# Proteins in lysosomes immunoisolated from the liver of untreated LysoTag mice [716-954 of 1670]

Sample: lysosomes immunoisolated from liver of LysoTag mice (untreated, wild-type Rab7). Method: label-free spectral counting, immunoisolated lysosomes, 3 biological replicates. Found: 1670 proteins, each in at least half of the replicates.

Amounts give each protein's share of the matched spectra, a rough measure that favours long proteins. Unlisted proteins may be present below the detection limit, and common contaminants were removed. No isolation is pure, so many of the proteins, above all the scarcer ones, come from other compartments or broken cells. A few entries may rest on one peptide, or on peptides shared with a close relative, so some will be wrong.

Slc2a2	390 ppm, annotated in: cell membrane
Stard3	380 ppm, annotated in: late endosome membrane
Cct6a	380 ppm, annotated in: cytoplasm
Tmem63b	380 ppm, annotated in: cell membrane and endoplasmic reticulum
Sdf4	380 ppm, annotated in: Golgi
Bche	380 ppm, annotated in: secreted
Cndp2	380 ppm, annotated in: cytoplasm
Ctsk	380 ppm, annotated in: lysosome and secreted
Cpt1a	380 ppm, annotated in: mitochondrion
Glmp	380 ppm, annotated in: lysosome
Galm	380 ppm, annotated in: cytoplasm
Rac1	380 ppm, annotated in: cell membrane and melanosome
Dld	380 ppm, annotated in: mitochondrion and nucleus
Gpi	380 ppm, annotated in: cytoplasm and secreted
Acot12	380 ppm, annotated in: cytoplasm and cytosol
Cfhr4	370 ppm
Rufy2	360 ppm, annotated in: nucleus
Mfsd8	360 ppm, annotated in: endosome membrane and lysosome
Dnajc5	360 ppm, annotated in: cytoplasm and cytosol
Abhd17b	360 ppm, annotated in: cell membrane and recycling endosome membrane
Cyp2d22	360 ppm
Igha	360 ppm
Manf	360 ppm, annotated in: secreted and endoplasmic reticulum
Atp5f1c	360 ppm, annotated in: mitochondrion
Hspe1	360 ppm, annotated in: mitochondrion
Atp1b1	360 ppm, annotated in: cell membrane and apical cell membrane
Hgsnat	360 ppm, annotated in: lysosome
Ctdsp1	360 ppm, annotated in: nucleus
Jup	360 ppm, annotated in: cell junction and adherens junction
Calu	360 ppm, annotated in: endoplasmic reticulum and Golgi
Picalm	360 ppm, annotated in: cell membrane and membrane
Ndufs1	360 ppm, annotated in: mitochondrion
Stx6	360 ppm, annotated in: Golgi and recycling endosome membrane
Dpys	360 ppm
Tpcn1	360 ppm, annotated in: lysosome and endosome membrane
Erlin2	360 ppm, annotated in: endoplasmic reticulum
Atp5pb	360 ppm, annotated in: mitochondrion
Stx16	360 ppm, annotated in: Golgi
Nsdhl	360 ppm, annotated in: endoplasmic reticulum and lipid droplet
Akr1a1	360 ppm, annotated in: cytoplasm and cytosol
Ggt6	360 ppm, annotated in: membrane
Pnp	360 ppm, annotated in: cytoplasm
Cyp2c69	360 ppm
Vsig4	360 ppm
Kxd1	360 ppm, annotated in: lysosome
Agt	360 ppm, annotated in: secreted
Itgal	360 ppm, annotated in: cell membrane
Itgav	350 ppm, annotated in: cell membrane and cell junction
Cyp2b10	350 ppm, annotated in: endoplasmic reticulum and microsome membrane
Txnrd1	350 ppm, annotated in: cytoplasm
Clcn3	350 ppm, annotated in: cytoplasmic vesicle and secretory vesicle membrane
Shmt1	350 ppm, annotated in: cytoplasm
Rras	340 ppm, annotated in: cell membrane
Aldoa	340 ppm, annotated in: cytoplasm and myofibril
Arf4	340 ppm, annotated in: Golgi and membrane
Gbf1	340 ppm, annotated in: Golgi and endoplasmic reticulum
Rab4b	340 ppm, annotated in: cell membrane and early endosome membrane
St3gal4	340 ppm, annotated in: Golgi
Rdh16f2	340 ppm
Rnf13	340 ppm, annotated in: endoplasmic reticulum and late endosome membrane
Slc25a15	340 ppm, annotated in: mitochondrion
Glyat	340 ppm, annotated in: mitochondrion
Tmem59	340 ppm, annotated in: late endosome membrane and lysosome
Tmf1	330 ppm, annotated in: cytoplasm and nucleus
Lonp1	330 ppm, annotated in: mitochondrion
Gorasp2	330 ppm, annotated in: Golgi and endoplasmic reticulum
Slc35b2	330 ppm, annotated in: Golgi
Retsat	330 ppm, annotated in: endoplasmic reticulum
Gm4952	330 ppm, annotated in: mitochondrion
Rab22a	330 ppm, annotated in: endosome membrane and cell membrane
Dhcr7	330 ppm, annotated in: endoplasmic reticulum
Eps15	330 ppm, annotated in: cytoplasm and cell membrane
Cbs	330 ppm, annotated in: cytoplasm and nucleus
Anxa2	330 ppm, annotated in: secreted and extracellular space
Mcfd2	330 ppm, annotated in: endoplasmic reticulum and Golgi
Fetub	330 ppm, annotated in: secreted
Ubb	330 ppm, annotated in: cytoplasm and nucleus
Hibch	330 ppm, annotated in: mitochondrion
Cct2	330 ppm, annotated in: cytoplasm
Mbl2	330 ppm, annotated in: secreted
Hibadh	330 ppm, annotated in: mitochondrion
Hsdl2	330 ppm, annotated in: peroxisome and mitochondrion
Stra6l	330 ppm, annotated in: cell membrane
Vwa8	330 ppm, annotated in: mitochondrion
Ndrg2	330 ppm, annotated in: cytoplasm and perinuclear region
Ptgs1	330 ppm, annotated in: microsome membrane and endoplasmic reticulum
Sptan1	330 ppm, annotated in: cytoplasm and cytoskeleton
Aifm1	330 ppm, annotated in: mitochondrion and cytoplasm
Ctnnb1	330 ppm, annotated in: cytoplasm and nucleus
Dsg2	330 ppm, seen in 2 of 3, annotated in: cell membrane and cell junction
Abcd2	330 ppm, annotated in: peroxisome
Capza2	330 ppm
Gstm2	320 ppm, annotated in: cytoplasm
Shmt2	320 ppm, annotated in: mitochondrion and cytoplasm
Slc22a26	320 ppm, seen in 2 of 3
Psen2	320 ppm, annotated in: endoplasmic reticulum and Golgi
Abcc10	310 ppm, annotated in: cell membrane and basolateral cell membrane
Sec14l4	310 ppm
Nipsnap1	310 ppm, annotated in: mitochondrion
Wdr1	310 ppm, annotated in: cytoplasm and cytoskeleton
Rps3	310 ppm, annotated in: cytoplasm and nucleus
Gsr	310 ppm, annotated in: mitochondrion and cytoplasm
Slc31a1	310 ppm, annotated in: cell membrane and early endosome membrane
Rpl4	310 ppm, annotated in: cytoplasm
C1ra	310 ppm, annotated in: secreted and cell surface
Slc35e1	310 ppm, annotated in: membrane
Sppl2a	310 ppm, annotated in: late endosome membrane and lysosome
Snap23	310 ppm, annotated in: cell membrane and synapse
Lactb2	310 ppm, annotated in: mitochondrion
Slco1a4	310 ppm, annotated in: cell membrane
Sucla2	310 ppm, annotated in: mitochondrion
Serpinf2	310 ppm, annotated in: secreted
Slc22a1	310 ppm, annotated in: basolateral cell membrane and apical cell membrane
Tmem104	310 ppm, annotated in: membrane
Ak2	310 ppm, annotated in: mitochondrion
Cd68	310 ppm, annotated in: endosome membrane and lysosome
Ergic3	310 ppm, annotated in: endoplasmic reticulum and Golgi
Lrrc59	310 ppm, annotated in: microsome membrane and endoplasmic reticulum
Arf6	310 ppm, annotated in: cytoplasm and cytosol
Psma7	310 ppm, annotated in: cytoplasm and nucleus
Abcg5	310 ppm, annotated in: cell membrane and apical cell membrane
Pabpc1	310 ppm, annotated in: cytoplasm and stress granule
Ap2s1	310 ppm, annotated in: cell membrane and membrane
Cbr1	310 ppm, annotated in: cytoplasm
Rab32	310 ppm, annotated in: mitochondrion and cytoplasmic vesicle
Septin9	310 ppm, annotated in: cytoplasm and cytoskeleton
Pi4k2b	310 ppm, annotated in: cytoplasm and cytosol
Pccb	310 ppm, annotated in: mitochondrion
Wdr48	300 ppm, annotated in: nucleus and cytoplasm
Selenbp2	300 ppm, seen in 2 of 3, annotated in: nucleus and cytoplasm
Ywhag	300 ppm, annotated in: cytoplasm and cytosol
Akr1d1	300 ppm, annotated in: cytoplasm
Xdh	290 ppm, annotated in: cytoplasm and peroxisome
Lyn	290 ppm, annotated in: cell membrane and nucleus
Slco1a1	290 ppm, seen in 2 of 3, annotated in: basolateral cell membrane
Zfpl1	290 ppm, annotated in: Golgi
Copa	290 ppm, annotated in: cytoplasm and Golgi
Cyp2c40	290 ppm, annotated in: endoplasmic reticulum and microsome membrane
Angptl3	290 ppm, annotated in: secreted and cell projection
Map7	280 ppm, annotated in: cytoplasm and perinuclear region
Tmem176b	280 ppm, annotated in: nucleus
Col18a1	280 ppm, annotated in: secreted and extracellular space
Gosr1	280 ppm, annotated in: Golgi
Slc2a8	280 ppm, annotated in: cell membrane and cytoplasmic vesicle membrane
Rpsa	280 ppm, annotated in: cell membrane and cytoplasm
Cyp4v2	280 ppm, annotated in: endoplasmic reticulum
Mia2	280 ppm, annotated in: endoplasmic reticulum
Tecr	280 ppm, annotated in: endoplasmic reticulum
Inhca	280 ppm, annotated in: secreted
Ppa1	280 ppm, annotated in: cytoplasm
Gnas	280 ppm, annotated in: cell membrane and apical cell membrane
Cux1	280 ppm, annotated in: nucleus
Sod2	280 ppm, annotated in: mitochondrion
Pebp1	280 ppm, annotated in: cytoplasm
Erp29	280 ppm, annotated in: endoplasmic reticulum and melanosome
C1galt1c1	280 ppm, annotated in: membrane
Ear6	280 ppm
Rpl7a	280 ppm, annotated in: cytoplasm
Ckb	280 ppm, annotated in: cytoplasm and cytosol
Hsd17b11	280 ppm, annotated in: endoplasmic reticulum and lipid droplet
Hpn	280 ppm, annotated in: apical cell membrane and cell membrane
Urah	280 ppm, annotated in: peroxisome
Slc15a4	280 ppm, annotated in: lysosome and endosome membrane
Ugt2b35	280 ppm
Kct2	280 ppm, annotated in: membrane
Stxbp3	280 ppm, annotated in: cytoplasm and cytosol
Hapln1	280 ppm, annotated in: secreted and extracellular space
Snx3	280 ppm, annotated in: early endosome and cytoplasmic vesicle
Gpx3	280 ppm, annotated in: secreted
Uqcrfs1	280 ppm, annotated in: mitochondrion
Lmbrd2	280 ppm, annotated in: cell membrane
Mgll	280 ppm, annotated in: cytoplasm and cytosol
Abhd14b	280 ppm, annotated in: cytoplasm and nucleus
Cant1	280 ppm, annotated in: endoplasmic reticulum and Golgi
Ppm1l	280 ppm, annotated in: membrane
Kyat3	280 ppm
Ndufs2	280 ppm, annotated in: mitochondrion
Lamtor3	280 ppm, annotated in: late endosome membrane
Rpl23	280 ppm, annotated in: cytoplasm
Cct3	280 ppm, annotated in: cytoplasm
Erap1	280 ppm, annotated in: endoplasmic reticulum
Ppp2r1a	280 ppm, annotated in: cytoplasm and nucleus
Acnat1	280 ppm, annotated in: peroxisome
Psma2	280 ppm, annotated in: cytoplasm and nucleus
Qdpr	280 ppm
Clcn5	280 ppm, annotated in: Golgi and endosome membrane
Csf1r	280 ppm, annotated in: cell membrane
Arl8a	270 ppm, annotated in: late endosome membrane and lysosome
Atp2b4	270 ppm, annotated in: membrane and cell projection
Ywhaq	270 ppm, annotated in: cytoplasm
Ugt1a9	270 ppm, seen in 2 of 3, annotated in: endoplasmic reticulum
P06344 H-2 class II histocompatibility antigen, A-U beta chain	270 ppm, annotated in: membrane
Anxa4	270 ppm, annotated in: zymogen granule membrane
Ces2c	270 ppm, annotated in: microsome and endoplasmic reticulum
Cyp2c67	260 ppm
Aldh1b1	260 ppm, annotated in: mitochondrion
Man1b1	260 ppm, annotated in: endoplasmic reticulum
Ralb	260 ppm, annotated in: cell membrane and midbody
C8g	260 ppm, annotated in: secreted and target cell membrane
Cyp4f15	260 ppm
Tagln2	260 ppm
Mug2	260 ppm, annotated in: secreted
Sec31a	260 ppm, annotated in: cytoplasm and cytoplasmic vesicle
Slc9a6	260 ppm, annotated in: endosome membrane and recycling endosome membrane
Slc36a1	260 ppm, annotated in: cell membrane and apical cell membrane
Hpcal1	260 ppm, annotated in: membrane
Fkbp2	260 ppm, annotated in: endoplasmic reticulum
Rer1	260 ppm, annotated in: Golgi
Hexim1	260 ppm, annotated in: nucleus and cytoplasm
Hsd17b12	260 ppm, annotated in: endoplasmic reticulum
Cyb5b	260 ppm, annotated in: mitochondrion
Scarb1	260 ppm, annotated in: cell membrane and membrane
Bet1l	260 ppm, annotated in: Golgi
Rpl38	260 ppm, annotated in: cytoplasm
Psmb3	260 ppm, annotated in: cytoplasm and nucleus
Rplp2	260 ppm
Cnpy2	260 ppm, annotated in: endoplasmic reticulum
Atp6v1c1	260 ppm, annotated in: cytoplasmic vesicle and secretory vesicle
Fdps	260 ppm, annotated in: cytoplasm
Lamtor5	260 ppm, annotated in: lysosome and cytoplasm
Spr	260 ppm, annotated in: cytoplasm
Aqp1	260 ppm, annotated in: cell membrane
Suclg1	260 ppm, annotated in: mitochondrion
St13	260 ppm, annotated in: cytoplasm
Ybx1	260 ppm, annotated in: cytoplasm and nucleus
Psmb1	260 ppm, annotated in: cytoplasm and nucleus
Clec2d	260 ppm, annotated in: cell membrane
Pid1	260 ppm, annotated in: cytoplasm
Pgam1	260 ppm
Abcd4	260 ppm, annotated in: endoplasmic reticulum and lysosome
Eng	260 ppm, annotated in: cell membrane
Acot8	260 ppm, annotated in: peroxisome
Rap2b	260 ppm, annotated in: recycling endosome membrane
Ergic1	260 ppm, annotated in: endoplasmic reticulum and Golgi
Cd180	260 ppm, annotated in: cell membrane
Ogdh	250 ppm, annotated in: mitochondrion and nucleus
Psmb4	250 ppm, annotated in: cytoplasm and nucleus
Ist1	250 ppm, annotated in: cytoplasmic vesicle and cytoplasm
Ndufa10	250 ppm, annotated in: mitochondrion